## Gingival keratinocytes co-infected with A. actinomycetemcomitans JP2 plus Aggregatibacter aphrophilus HK83 lacking Hcp versus wild-type HK83

Immortalized human gingival keratinocytes were co-infected for 24 hours with A. actinomycetemcomitans JP2 and one of two forms of Aggregatibacter aphrophilus HK83. One was the wild type; the other lacked Hcp, the tube protein of the type VI secretion system, and so has no functional system. Wild-type A. aphrophilus uses this system to kill A. actinomycetemcomitans, so the comparison asks how losing that killing affects the epithelial cells.

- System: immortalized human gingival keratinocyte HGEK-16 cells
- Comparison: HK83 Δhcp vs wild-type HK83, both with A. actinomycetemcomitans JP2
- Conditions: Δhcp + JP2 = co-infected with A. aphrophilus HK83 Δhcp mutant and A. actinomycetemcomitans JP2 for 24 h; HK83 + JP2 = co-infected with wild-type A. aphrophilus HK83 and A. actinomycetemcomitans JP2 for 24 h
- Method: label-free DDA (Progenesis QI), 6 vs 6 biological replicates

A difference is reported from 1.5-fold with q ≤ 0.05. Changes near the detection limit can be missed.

Of 3332 proteins tested, 60 were higher and 33 lower in “Δhcp + JP2” than in “HK83 + JP2”.

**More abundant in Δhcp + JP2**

| gene | description | organism | fold change |
| --- | --- | --- | --- |
| prs | Ribose-phosphate pyrophosphokinase | Aggregatibacter aphrophilus | 41-fold |
| rplI | 50S ribosomal protein L9 | Aggregatibacter aphrophilus | 17-fold |
| glgC | Glucose-1-phosphate adenylyltransferase | Aggregatibacter aphrophilus | 12-fold |
| ADJ80_05595 | 3-hydroxyisobutyrate dehydrogenase | Aggregatibacter aphrophilus | 8.5-fold |
| ADJ80_10255 | Sugar ABC transporter substrate-binding protein | Aggregatibacter aphrophilus | 8.2-fold |
| seqA | Negative modulator of initiation of replication | Aggregatibacter aphrophilus | 7.9-fold |
| HMPREF9335_00431 | Uncharacterized protein | Aggregatibacter aphrophilus | 7.2-fold |
| ADJ80_06680 | Putrescine-binding periplasmic protein | Aggregatibacter aphrophilus | 5.7-fold |
| dapA | 4-hydroxy-tetrahydrodipicolinate synthase | Aggregatibacter aphrophilus | 5.4-fold |
| rpsE | 30S ribosomal protein S5 | Aggregatibacter aphrophilus | 5.1-fold |
| ADJ80_02150 | Opacity protein and related surface antigens | Aggregatibacter aphrophilus | 4.9-fold |
| ADJ80_09135 | Uncharacterized protein | Aggregatibacter aphrophilus | 4.8-fold |
| rplP | 50S ribosomal protein L16 | Aggregatibacter aphrophilus | 4.7-fold |
| rpsO | 30S ribosomal protein S15 | Aggregatibacter actinomycetemcomitans | 4.6-fold |
| ICAM1 | Intercellular adhesion molecule 1 | Homo sapiens | 4-fold |
| ACT75_07820 | Sugar ABC transporter substrate-binding protein | Aggregatibacter actinomycetemcomitans | 3.9-fold |
| ADJ80_11005 | Glyceraldehyde-3-phosphate dehydrogenase | Aggregatibacter aphrophilus | 3.7-fold |
| ADJ80_09835 | Preprotein translocase | Aggregatibacter aphrophilus | 3.7-fold |
| rplV | 50S ribosomal protein L22 | Aggregatibacter actinomycetemcomitans | 3.7-fold |
| IL1A | Interleukin-1 alpha | Homo sapiens | 3.6-fold |
| SCC1398_0206600 | Ferritin | Aggregatibacter actinomycetemcomitans | 3.6-fold |
| IL1B | Interleukin-1 beta | Homo sapiens | 3.5-fold |
| rpsC | 30S ribosomal protein S3 | Aggregatibacter aphrophilus | 3.5-fold |
| rplT | 50S ribosomal protein L20 | Aggregatibacter actinomycetemcomitans | 3.4-fold |
| rplO | 50S ribosomal protein L15 | Aggregatibacter aphrophilus | 3.4-fold |
| rplR | 50S ribosomal protein L18 | Aggregatibacter aphrophilus | 3.3-fold |
| ADJ80_07985 | Lipoprotein HlpB | Aggregatibacter aphrophilus | 3.3-fold |
| rpsJ | 30S ribosomal protein S10 | Aggregatibacter aphrophilus | 3.3-fold |
| rplJ | 50S ribosomal protein L10 | Aggregatibacter aphrophilus | 3.1-fold |
| rpsT | 30S ribosomal protein S20 | Aggregatibacter actinomycetemcomitans | 3.1-fold |
| hel | Outer membrane protein P4 | Aggregatibacter aphrophilus | 3.1-fold |
| rpmF | 50S ribosomal protein L32 | Aggregatibacter aphrophilus | 2.8-fold |
| rpoB | DNA-directed RNA polymerase subunit beta | Aggregatibacter actinomycetemcomitans | 2.8-fold |
| trxA | Thioredoxin | Aggregatibacter aphrophilus | 2.8-fold |
| SCC1398_0205965 | Pyruvate formate-lyase | Aggregatibacter actinomycetemcomitans | 2.7-fold |
| fabI | Enoyl-[acyl-carrier-protein] reductase | Aggregatibacter aphrophilus | 2.7-fold |
| rplU | 50S ribosomal protein L21 | Aggregatibacter aphrophilus | 2.7-fold |
| rplA | 50S ribosomal protein L1 | Aggregatibacter aphrophilus | 2.7-fold |
| TMED5 | Transmembrane emp24 domain-containing protein 5 | Homo sapiens | 2.6-fold |
| grcA | Autonomous glycyl radical cofactor | Aggregatibacter aphrophilus | 2.6-fold |
| ADJ80_05105 | Pyruvate formate-lyase | Aggregatibacter aphrophilus | 2.5-fold |
| pgk | Phosphoglycerate kinase | Aggregatibacter actinomycetemcomitans | 2.5-fold |
| nrdB_2 | Ribonucleoside-diphosphate reductase 1 subunit beta | Aggregatibacter aphrophilus | 2.3-fold |
| zapB | Cell division protein ZapB | Aggregatibacter actinomycetemcomitans | 2.2-fold |
| rplS | 50S ribosomal protein L19 | Aggregatibacter aphrophilus | 2.2-fold |
| gpmA | 2,3-bisphosphoglycerate-dependent phosphoglycerate mutase | Aggregatibacter aphrophilus | 2.1-fold |
| rplQ | 50S ribosomal protein L17 | Aggregatibacter aphrophilus | 2.1-fold |
| SEC61B | Protein transport protein Sec61 subunit beta | Homo sapiens | 2.1-fold |
| rplC | 50S ribosomal protein L3 | Aggregatibacter aphrophilus | 2.1-fold |
| ACT75_01760 | Uncharacterized protein | Aggregatibacter actinomycetemcomitans | 2.1-fold |
| tpiA | Triosephosphate isomerase | Aggregatibacter aphrophilus | 2-fold |
| rpsM | 30S ribosomal protein S13 | Aggregatibacter actinomycetemcomitans | 2-fold |
| uraH | 5-hydroxyisourate hydrolase | Aggregatibacter actinomycetemcomitans | 2-fold |
| ACT75_05985 | Glutathione peroxidase | Aggregatibacter actinomycetemcomitans | 1.9-fold |
| S100A9 | Protein S100-A9 | Homo sapiens | 1.9-fold |
| SOD2 | Superoxide dismutase [Mn], mitochondrial | Homo sapiens | 1.9-fold |
| H1-10 | Histone H1.10 | Homo sapiens | 1.8-fold |
| SLC38A2 | Sodium-coupled neutral amino acid symporter 2 | Homo sapiens | 1.8-fold |
| KYNU | Kynureninase | Homo sapiens | 1.7-fold |
| RDH11 | Retinol dehydrogenase 11 | Homo sapiens | 1.6-fold |

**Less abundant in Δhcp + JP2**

| gene | name | fold change |
| --- | --- | --- |
| FADS2 | Acyl-CoA 6-desaturase | 3.6-fold |
| RILPL1 | RILP-like protein 1 | 3.5-fold |
| DDX56 | Probable ATP-dependent RNA helicase DDX56 | 2.9-fold |
| KIF4A/KIF4B | Chromosome-associated kinesin KIF4A | 2.8-fold |
| BYSL | Bystin | 2.6-fold |
| POLD2 | DNA polymerase delta subunit 2 | 2.6-fold |
| IRF2BP2 | Interferon regulatory factor 2-binding protein 2 | 2.5-fold |
| STAT2 | Signal transducer and activator of transcription 2 | 2.5-fold |
| TP63 | Tumor protein 63 | 2.5-fold |
| CKS1B | Cyclin-dependent kinases regulatory subunit 1 | 2.4-fold |
| ANLN | Anillin | 2.3-fold |
| CYP51A1 | Lanosterol 14-alpha demethylase | 2.3-fold |
| RBM19 | Probable RNA-binding protein 19 | 2.3-fold |
| GTF2F2 | General transcription factor IIF subunit 2 | 2.2-fold |
| DHFR | Dihydrofolate reductase | 2.1-fold |
| TYMS | Thymidylate synthase | 2.1-fold |
| ADI1 | Acireductone dioxygenase | 2.1-fold |
| ADD1 | Alpha-adducin | 2.1-fold |
| RDH13 | Retinol dehydrogenase 13 | 2-fold |
| UBE2C | Ubiquitin-conjugating enzyme E2 C | 2-fold |
| SPAG7 | Sperm-associated antigen 7 | 1.9-fold |
| DIAPH3 | Protein diaphanous homolog 3 | 1.9-fold |
| RSL1D1 | Ribosomal L1 domain-containing protein 1 | 1.9-fold |
| CSPG4 | Chondroitin sulfate proteoglycan 4 | 1.8-fold |
| IFIH1 | Interferon-induced helicase C domain-containing protein 1 | 1.8-fold |
| IFIT3 | Interferon-induced protein with tetratricopeptide repeats 3 | 1.8-fold |
| POLR2A | DNA-directed RNA polymerase II subunit RPB1 | 1.8-fold |
| CHMP5 | Charged multivesicular body protein 5 | 1.8-fold |
| UCK2 | Uridine-cytidine kinase 2 | 1.8-fold |
| TOP2A | DNA topoisomerase 2-alpha | 1.7-fold |
| PPAT | Amidophosphoribosyltransferase | 1.7-fold |
| CHMP4A | Charged multivesicular body protein 4a | 1.6-fold |
| UBTF | Nucleolar transcription factor 1 | 1.6-fold |

Many of the higher rows are bacterial proteins, such as ribosomal proteins and metabolic enzymes. These most likely reflect a larger bacterial load when A. actinomycetemcomitans is not killed, rather than host regulation. Among host proteins, interleukin-1 alpha, interleukin-1 beta and ICAM1 are higher, while several proliferation-linked proteins (TYMS, DHFR, UBE2C, CKS1B) and TP63 are lower.